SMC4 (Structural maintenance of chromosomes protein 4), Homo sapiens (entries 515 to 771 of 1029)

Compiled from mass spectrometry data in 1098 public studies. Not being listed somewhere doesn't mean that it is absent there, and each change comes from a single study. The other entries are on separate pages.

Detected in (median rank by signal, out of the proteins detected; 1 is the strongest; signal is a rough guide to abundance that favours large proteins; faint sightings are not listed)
- NUGC cells	#1400 of 2200 (1 study)
- trophectoderm stem cells	#1600 of 3000 (1 study)
- lung microvascular endothelial cells	#1900 of 4600 (1 study)
- meibomian gland carcinoma cells	#1800 of 3800 (1 study)
- teratoma	#1700 of 3400 (1 study)
- skin fibroblasts	#1800 of 4100 (7 studies, 930 to 5300)
- leukemic stem/progenitor cells	#2600 of 7800 (1 study)
- patient-derived tumoroids	#2400 of 6600 (1 study)
- SW48 cells	#1700 of 3400 (1 study)
- HK-2 cells	#2000 of 4600 (2 studies, 1300 to 2700)
- skin tumor	#2400 of 6500 (1 study)
- cortical neurons	#1400 of 2200 (1 study)
- pancreatic neuroendocrine neoplasm	#2500 of 7000 (1 study)
- MDA-MB-415 cells	#1900 of 4000 (1 study)
- imBMEP-A cells	#1800 of 3500 (1 study)
- iPSC-derived astrocytes	#2500 of 6900 (3 studies, 1200 to 2800)
- pluripotent stem cell-derived neurons	#1900 of 4100 (1 study)
- synovial membrane	#2500 of 7000 (1 study)
- NUGC-4 cells	#1500 of 2300 (1 study)
- HSC-6 cells	#1700 of 3200 (1 study)
- 2102Ep cells	#1700 of 3200 (1 study)
- Huh-7 Lunet cells	#1600 of 2700 (1 study)
- H1944 cells	#1600 of 2700 (1 study)
- aortic endothelial cells	#2400 of 6100 (2 studies, 2300 to 2600)
- UPMM2 cells	#1700 of 3000 (1 study)
- MEG-01 cells	#2700 of 7300 (2 studies, 1800 to 3600)
- N/TERT-1 keratinocytes	#2700 of 6900 (1 study)
- medulloblastoma tumor	#3000 of 8300 (1 study)
- iPSC-derived microglia	#2700 of 6700 (2 studies, 1500 to 3800)
- umbilical vein endothelial cells	#2400 of 5600 (4 studies, 960 to 3400)
- OV231 cells	#2800 of 7200 (1 study)
- MCF7-TR cells	#1800 of 3100 (1 study)
- double-positive cells	#2500 of 5800 (1 study)
- adipose-derived stem cells	#1800 of 3100 (1 study)
- VL-17A cells	#2600 of 6100 (1 study)
- olfactory neuroepithelial cells	#1800 of 2900 (1 study)
- 3D bone model	#2000 of 3300 (1 study)
- neutrophils	#1700 of 2500 (1 study)
- iPSC-derived cardiomyocytes	#2700 of 6200 (5 studies, 970 to 4500)
- kidney endothelial cells	#3200 of 8500 (1 study)
- H1975 cells	#1900 of 3000 (1 study)
- HFF-1 cells (Homo sapiens with Monkeypox virus)	#1900 of 3000 (1 study)
- MKN45 cells	#1700 of 2400 (1 study)
- retinal pigment epithelium	#2900 of 7100 (1 study)
- oral squamous cell carcinoma	#2400 of 4600 (1 study)
- coronary artery endothelial cells	#2500 of 4800 (1 study)
- proximal tubular epithelial cells	#2800 of 6400 (1 study)
- coronary artery smooth muscle cells	#2300 of 4000 (1 study)
- SCC-25 cells	#2100 of 3300 (1 study)
- IMR-90 cells	#3200 of 7500 (1 study)
- metastatic pancreatic ductal adenocarcinoma tumor	#3100 of 7000 (1 study)
- CuFi-5 cells	#2300 of 3700 (1 study)
- kidney organoids	#2200 of 3500 (1 study)
- colorectal tumor	#2900 of 6100 (3 studies, 2200 to 3500)
- lung endothelial cells	#3500 of 8500 (1 study)
- pleura	#2800 of 5500 (1 study)
- dental pulp stem cells	#2500 of 4400 (1 study)
- stem cell-derived islets	#2600 of 4700 (1 study)
- ovarian tumor	#3500 of 8100 (2 studies, 2500 to 4500)
- peripheral blood mononuclear cells	#3100 of 6300 (3 studies, 2000 to 4100)
- iPSC-derived cardioids	#2600 of 4600 (1 study)
- blastocyst	#3000 of 5800 (1 study)
- hepatic stellate cells	#3100 of 6400 (1 study)
- esophagus	#3000 of 5800 (3 studies, 2000 to 3300)
- aortic smooth muscle cells	#2800 of 5300 (1 study)
- breast tumor	#2500 of 4100 (1 study)
- intestinal epithelial cell monolayers	#3000 of 5500 (1 study)
- lung	#3800 of 8800 (3 studies, 1700 to 4500)
- prostate cancer organoids	#3400 of 7100 (1 study)
- cortical organoids	#3000 of 5400 (2 studies, 2700 to 3300)
- bone marrow mesenchymal progenitor cells	#2400 of 3500 (1 study)
- colorectal adenoma	#3000 of 5200 (2 studies, 2400 to 3500)
- head and neck squamous cell carcinoma tumor	#4000 of 9200 (1 study)
- valve interstitial cells	#3600 of 7600 (1 study)
- bronchial epithelial cells	#2600 of 3700 (1 study)
- 2-cell embryo	#3300 of 6100 (1 study)
- BT40 cells	#2900 of 4600 (1 study)
- jejunal enteroids	#3600 of 6700 (1 study)
- intracellular in epithelial cells (Pseudomonas aeruginosa with Homo sapiens)	#2900 of 4200 (1 study)
- monocyte-derived macrophages	#3600 of 6300 (2 studies, 3400 to 3800)
- liver endothelial cells	#4100 of 8400 (1 study)
- neurons	#3500 of 5800 (1 study)
- colon	#3500 of 5600 (2 studies, 3000 to 4000)
- iPSC-derived retinal pigment epithelium	#4100 of 7600 (1 study)
- liver metastasis	#4200 of 7000 (1 study)
- LGG275 astrocytoma cells	#3700 of 5300 (1 study)
- midbrain organoids	#4000 of 6300 (1 study)
- cardiac endothelial cells	#4700 of 8400 (1 study)
- germinal vesicle oocytes	#4000 of 6000 (1 study)
- pancreas	#4200 of 6400 (1 study)
- microglia	#4700 of 7200 (1 study)
- iPSC-derived endothelial cells	#4700 of 6700 (1 study)
- blood outgrowth endothelial cells	#5200 of 8300 (1 study)

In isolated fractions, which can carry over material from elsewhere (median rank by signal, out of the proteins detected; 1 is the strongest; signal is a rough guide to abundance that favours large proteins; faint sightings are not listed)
- Huh7 cells, cytoplasm	#130 of 5700 (1 study)
- K562 cells, NP-40-soluble fraction	#170 of 5400 (1 study)
- fibroblasts, organelles (Homo sapiens with Murine respirovirus)	#200 of 6700 (1 study)
- fibroblasts, organelles	#210 of 6700 (1 study)
- MDA-MB-231 cells, sheddome supernatant	#120 of 2100 (1 study)
- fibroblasts, nucleus (Homo sapiens with Murine respirovirus)	#240 of 6600 (1 study)
- U2OS cells, mitochondria	#140 of 2100 (1 study)
- fibroblasts, nucleus	#250 of 6600 (1 study)
- Huh7 cells, nucleus	#220 of 4200 (1 study)
- HBEC34-KT cells, culture medium	#240 of 5000 (1 study)
- HEK293T cells, FUS droplets	#170 of 2400 (1 study)
- fibroblasts, cytosol	#320 of 6100 (1 study)
- T47D cells, mitochondria	#190 of 2100 (1 study)
- MDA-MB-231 cells, mitochondria	#190 of 2100 (1 study)
- fibroblasts, cytosol (Homo sapiens with Murine respirovirus)	#330 of 5900 (1 study)
- brain microvascular endothelial cells, extracellular vesicles	#170 of 1500 (1 study)
- HEK293T cells, microsomes	#370 of 6400 (1 study)
- KBM-7 cells, chromatin	#270 of 3200 (1 study)
- PNT2 cells, membranes	#300 of 3000 (1 study)
- HEK293T cells, lysosomes	#290 of 2700 (1 study)
- HEK293F cells, sucrose cushion pellet	#260 of 2000 (1 study)
- KOPN-8 cells, cell surface	#280 of 2100 (1 study)
- K562 cells, lysosomal insoluble fraction	#360 of 3600 (1 study)
- BEL-1 cells, cell surface	#290 of 2300 (1 study)
- MCF-12F cells, mitochondria	#280 of 2100 (1 study)
- ARH-77 cells, cell surface	#310 of 2500 (1 study)
- LAPC-4 cells, extracellular vesicles	#470 of 5600 (1 study)
- HEK293T cells, extracellular vesicles	#310 of 2100 (3 studies, 310 to 460)
- rhabdomyosarcoma cells, membranes	#470 of 4500 (1 study)
- SEM cells, cell surface	#340 of 2400 (1 study)
- KE-37 cells, centrosomes	#410 of 3000 (1 study)
- brain microvascular endothelial cells, extracellular vesicles (Homo sapiens with Escherichia coli)	#260 of 1200 (1 study)
- Jurkat cells, extracellular vesicles	#500 of 4100 (2 studies, 380 to 620)
- HEK293 cells, polysome fractions 9-10	#420 of 2900 (1 study)
- RPMI 8226 cells, cell surface	#430 of 2900 (2 studies, 380 to 480)
- H1299 cells, nuclear inclusions	#470 of 3300 (1 study)
- RPE1 cells, chromatin	#560 of 4600 (1 study)
- BEAS-2B cells, nucleus	#500 of 3600 (1 study)
- HEK293F cells, nucleus	#600 of 5100 (1 study)
- HEK293 cells, polysome fractions 11-20	#400 of 2300 (1 study)
- L363 cells, cell surface	#470 of 3000 (1 study)
- PC-3 cells, membranes	#590 of 4600 (1 study)
- colorectal cancer cell lines, culture medium	#570 of 4100 (1 study)
- AMO-1 cells, cell surface	#450 of 2400 (2 studies, 360 to 540)
- REH cells, cell surface	#440 of 2300 (1 study)
- pancreatic cancer cell lines, culture medium	#600 of 4100 (1 study)
- HEK293 cells, soluble fraction	#610 of 4300 (1 study)
- U2OS cells, SDS-insoluble fraction	#300 of 1000 (1 study)
- U2OS cells, nucleus	#540 of 3100 (1 study)
- RS4;11 cells, cell surface	#510 of 2600 (1 study)
- MDA-MB-468 cells, culture medium	#490 of 2400 (1 study)
- iPSC-derived astrocytes, extracellular vesicles (Homo sapiens with JC polyomavirus)	#620 of 3600 (1 study)
- BLaER1 cells, chromatin	#720 of 4800 (1 study)
- glioblastoma cells, mitochondria-associated membranes	#910 of 7500 (1 study)
- lung cancer cell lines, culture medium	#680 of 4100 (1 study)
- BV-173 cells, cell surface	#540 of 2500 (1 study)
- breast fibroblasts, extracellular vesicles	#460 of 1900 (1 study)
- MOLM-14 cells, extracellular vesicles	#580 of 2800 (1 study)
- MDA-MB-231 cells, nucleus	#750 of 4600 (1 study)
- Expi293F cells, extracellular vesicles	#590 of 2900 (1 study)
- cancer-associated fibroblasts, culture medium	#710 of 4100 (1 study)
- EBV B lymphoblastoid cells, cell surface	#580 of 2700 (1 study)
- HEK293F cells, cytoplasm	#900 of 5700 (1 study)
- MDA-MB-231 cells, culture medium	#620 of 2700 (1 study)
- primary NK cells, extracellular vesicles	#500 of 1700 (1 study)
- HEK293F cells, cytosol	#650 of 2900 (1 study)
- SK-BR-3 cells, membranes	#600 of 2500 (1 study)
- LNCaP cells, extracellular vesicles	#770 of 3800 (1 study)
- glioblastoma cells, culture medium	#600 of 2300 (1 study)
- SUP-B15 cells, cell surface	#620 of 2300 (1 study)
- U937 cells, culture medium	#590 of 2100 (1 study)
- A549 cells, early endosomes (Homo sapiens with Influenza A virus)	#1100 of 7400 (1 study)
- HEK293 cells, chromatin	#870 of 4500 (1 study)
- MCF-7 cells, extracellular vesicles	#590 of 2000 (1 study)
- HNSCC cell lines, culture medium	#730 of 3000 (1 study)
- A549 cells, late endosomes (Homo sapiens with Influenza A virus)	#1200 of 7200 (1 study)
- SU-DHL-5 cells, chromatin	#800 of 3400 (1 study)
- T128 cells, cell surface	#730 of 2800 (1 study)
- virions (Zaire ebolavirus with Homo sapiens)	#800 of 3300 (1 study)
- HEK293 cells, exported nanoparticle-condensate complexes	#710 of 2500 (1 study)
- kidney organoids, cellular fraction	#910 of 4100 (1 study)
- MM.1S cells, cell surface	#780 of 2900 (1 study)
- PC-3 cells, extracellular vesicles	#940 of 3600 (1 study)
- HEK293 cells, cytosol	#930 of 3500 (1 study)
- MDA-MB-231 cells, cytosol	#1100 of 4200 (1 study)
- 16HBE14o- cells, microvesicles	#1000 of 3800 (1 study)
- naive pluripotent stem cells, chromatin	#1300 of 5600 (1 study)
- metastatic melanoma tissue, extracellular vesicles	#1400 of 6000 (1 study)

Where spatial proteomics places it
- chromatin	U2OS cells, THP-1 cells
- mitochondrion (UniProt gives nucleus and cytoplasm)	MRC-5 cells

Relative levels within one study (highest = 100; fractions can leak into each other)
- liver sinusoidal endothelial cells 100, Kupffer cells 15, hepatic stellate cells 11, hepatocytes 2
- KOPN-8 cells cell surface 100, BEL-1 cells cell surface 91, SEM cells cell surface 81, REH cells cell surface 64, down to SUP-B15 cells cell surface 32
- U-937 cells 100, ML-2 cells 97, OCI-AML2 cells 91, MM6 cells 85, down to ME-1 cells 31
- PNT2 cells membranes 100, SK-BR-3 cells membranes 45, Caco-2 cells membranes 9
- HFE cells 100, NUGC cells 48, MKN cells 39
- HEK293T cells 100, U2OS cells 100, RPE1 cells 88, HCT116 cells 51
- PH5CH hepatocytes 100, Hep3B cells 63, SNU-387 cells 61, Huh7 cells 58, down to HepG2 cells 24
- BLM cells 100, NCI-H1975 cells 73, LPS141 cells 66, Jurkat cells 64, down to MCF7 cells 32
- H929 cells extracellular vesicles 100, MM.1S cells extracellular vesicles 49, U266 cells extracellular vesicles 40
- SW1990 cells 100, Panc 10.05 cells 99, HPAC cells 63, PANC-1 cells 61, down to AsPC-1 cells 43
- Jurkat cells 100, HEK293 cells 100, K562 cells 85, U2OS cells 76, down to HepG2 cells 10
- PH5CH cells 100, PH5CM-LTb1 cells 98, PH5CH-LTm cells 97, Hep3B cells 63, down to HepG2 cells 25
- GIN8 cells 100, GIN31 cells 100, GIN28 cells 70, astrocytes 25
- GIN8 cells membranes 100, GIN28 cells membranes 75, GIN31 cells membranes 70, astrocytes membranes 38
- SK-OV-3 cells 100, ES-2 cells 95, IGROV1 cells 91, A2780 cells 85, down to CaOV3 cells 47
- bone marrow reticulocytes 100, reticulocytes 22
- MDA-MB-231 cells 100, BT-549 cells 61, MCF10A cells 33
- fractions of MDA-MB-231 cells: small extracellular vesicles 100, blebbisomes 76, motile vesicles 48, large extracellular vesicles 11

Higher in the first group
- 22Rv1 prostate cancer cells vs benign RWPE-1 cells, both in MEM — human 22Rv1 prostate cancer cells vs human RWPE-1 benign prostate epithelial cells — 1.8-fold (n=3)
- adrenocortical tumour vs normal adrenal tissue — adrenal gland tissue from children — 1.8-fold (n=32)
- EBV infection (2 days) vs uninfected — primary B cells isolated from human peripheral blood and cultured — 1.4-fold (n=3)
- EBV infection (4 days) vs uninfected — primary B cells isolated from human peripheral blood and cultured — 7.8-fold (n=3)
- EBV infection (7 days) vs uninfected — primary B cells isolated from human peripheral blood and cultured — 8.6-fold (n=3)
- EBV infection (14 days) vs uninfected — primary B cells isolated from human peripheral blood and cultured — 7.2-fold (n=3)
- EBV infection (28 days) vs uninfected — primary B cells isolated from human peripheral blood and cultured — 5.4-fold (n=3)
- ARDS vs healthy control — sorted CD14++CD16- classical blood monocytes of adults — 11-fold (n=4)
- bone marrow (immature) reticulocytes vs circulating reticulocytes — human bone marrow reticulocytes vs human circulating reticulocytes isolated from peripheral blood — 4.4-fold (n=4)
- BT-549 triple-negative breast cancer cells vs non-tumorigenic MCF-10A cells — human BT-549 breast cancer cells vs human MCF-10A breast epithelial cells — 1.8-fold (n=9)
- 3D culture vs 2D culture — human C3A hepatocellular carcinoma cells — 2.5-fold (n=3)
- 96 h after BCR stimulation vs before stimulation — primary chronic lymphocytic leukemia B cells from peripheral blood of patients, cultured ex vivo — 3.1-fold (n=6)
- colon tumour vs non-tumour mucosa — extracellular vesicles isolated from the interstitium of human colon tissue — 3-fold (n=10)
- colorectal cancer tumor vs adjacent normal tissue — colon tissue from colorectal cancer patients — 4.1-fold (n=45)
- Httex1 72Q-GFP vs GFP alone — urea-soluble insoluble fraction of human HEK293 cells transfected with huntingtin exon 1 constructs — 4.4-fold (n=3)
- MG132 vs DMSO in complete medium — human HEK293T cells — 1.8-fold (n=4)
- iPSC 201B7 vs parental dermal fibroblasts — human induced pluripotent stem cells 201B7 vs human dermal fibroblasts HDF1388 in culture — 1.9-fold (n=3)
- JC polyomavirus infection (day 14) vs mock infection — small extracellular vesicles from the supernatant of human iPSC-derived astrocytes — 69-fold (n=4)
- JC polyomavirus infection (day 21) vs mock infection — small extracellular vesicles from the supernatant of human iPSC-derived astrocytes — 100-fold (n=4)
- JC polyomavirus infection (day 28) vs mock infection — small extracellular vesicles from the supernatant of human iPSC-derived astrocytes — 160-fold (n=4)
- passage 0 vs day 17 of differentiation — human induced pluripotent stem cells differentiated into keratinocytes in culture — 1.7-fold (n=5)
- PUM2 siRNA vs non-targeting siRNA — human KGN granulosa tumor cells — 1.6-fold (n=3)
- lung tumor vs normal tumor-adjacent tissue — lung tissue of non-small cell lung cancer patients — 1.5-fold (n=25)
- squamous cell carcinoma vs adenocarcinoma — early-stage non-small cell lung cancer tumours — 1.6-fold (n=32)
- large cell carcinoma vs adenocarcinoma — early-stage non-small cell lung cancer tumours — 1.6-fold (n=22)
- large cell neuroendocrine carcinoma vs adenocarcinoma — early-stage non-small cell lung cancer tumours — 2.2-fold (n=10)
- squamous cell carcinoma vs adenocarcinoma — primary non-small cell lung tumours from patients — 2-fold (n=24)
- classical Hodgkin lymphoma cells vs small lymphocytic lymphoma cells — laser-microdissected cells from FFPE lymph node tissue of a patient with composite lymphoma — 4.1-fold (n=4, technical repeats)
- MDA-MB-231 triple-negative breast cancer cells vs non-tumorigenic MCF-10A cells — human MDA-MB-231 breast cancer cells vs human MCF-10A breast epithelial cells — 2.9-fold (n=9)
- CAF-induced MDSC vs immature dendritic cells — monocyte-derived myeloid cells from healthy human blood donors — quantified only in CAF-induced MDSC (n=3)
- IGF1 supplementation vs none, day 9 of differentiation — primary human myotubes differentiated in culture from skeletal muscle myoblasts in serum-free medium — 2.3-fold (n=4)
- wheldone (1 µM, 24 h) vs DMSO — human OV231 ovarian cancer cells — 2.7-fold (n=3)
- wheldone (1 µM, 24 h) vs DMSO — human OVCAR3 ovarian cancer cells — 1.6-fold (n=3)
- fragile X syndrome vs control — neurons differentiated from human pluripotent stem cells — 1.6-fold (n=4)
- 48 h after enzymatic dissociation vs undissociated monolayer — human induced pluripotent stem cell-derived retinal pigment epithelium monolayers — 3.3-fold (n=3)
- palbociclib alone (enlarged) vs palbociclib plus Torin1 for 6 days — human RPE1 cells arrested in G1 with palbociclib — 1.9-fold (n=3)
- enlarged cells vs contact-inhibited cells, both in palbociclib for 6 days — human RPE1 cells arrested in G1 with palbociclib — 2.2-fold (n=3)
- MVA infection (12 h) vs mock-infected (12 h) — PMA-differentiated human THP-1 macrophages — 1.4-fold (n=2)
- MVA infection with cytosine arabinoside (12 h) vs mock-infected (12 h) — PMA-differentiated human THP-1 macrophages — 1.4-fold (n=2)
- type B3 thymoma vs type A thymoma — human thymus tissue — quantified only in thymoma B3 (n=5)

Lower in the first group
- 6 Gy irradiation (48 h) vs untreated, in PBRM1 knockout cells — human 1BR3-hTERT immortalized fibroblasts — 1.8-fold (n=2)
- tunicamycin vs untreated, in parental cells — human A375 melanoma cells — 2.5-fold (n=3, technical repeats)
- 6-thioguanine vs untreated, in parental cells — human A375 melanoma cells — 3.1-fold (n=3, technical repeats)
- vemurafenib (24 h) vs untreated — human A375 melanoma cells — 1.5-fold (n=3)
- RTCB knockout vs non-targeting control, both pre-treated with interferon alpha — human A549 lung adenocarcinoma cells pre-treated with interferon alpha — 1.5-fold (n=4)
- bleomycin (60 ug/mL, 72 h) vs DMSO control — human A549 lung adenocarcinoma cells — 3-fold (n=5)
- dexamethasone (1 µM, 48 h) vs untreated — human A549 lung adenocarcinoma cells — 1.9-fold (n=4)
- cisplatin vs dimethylformamide vehicle — human A549 lung carcinoma cells — 2.2-fold (n=5)
- 4 Gy ionizing radiation vs unirradiated, both PRDX6 knockdown — human A549 lung carcinoma cells — 1.8-fold (n=3)
- doxycycline-induced EWSR1-FLI1 knockdown vs untreated — human A673 Ewing sarcoma cells with doxycycline-inducible EWSR1-FLI1 shRNA — 1.6-fold (n=3)
- LPS (24 h) vs untreated — differentiated polarized monolayers of human ARPE-19 cells — 1.5-fold (n=3)
- osteogenic induction for 14 days vs growth medium (day 0), mock control cells — human ASC/TERT1 adipose-derived mesenchymal stem cells carrying an empty vector — 1.9-fold (n=3)
- osteogenic induction for 14 days vs growth medium (day 0), control shRNA cells — human ASC/TERT1 adipose-derived mesenchymal stem cells carrying a control shRNA vector — 1.8-fold (n=3)
- 5 µM sodium arsenite (24 h) vs untreated — human BEAS-2B bronchial epithelial cells — 2.1-fold (n=9)
- 100 µM paraquat (24 h) vs untreated — primary human brain microvascular endothelial cells expanded in culture — 1.7-fold (n=3)
- 20 µM E2 vs untreated — human BT474 breast cancer cells — 1.7-fold (n=4)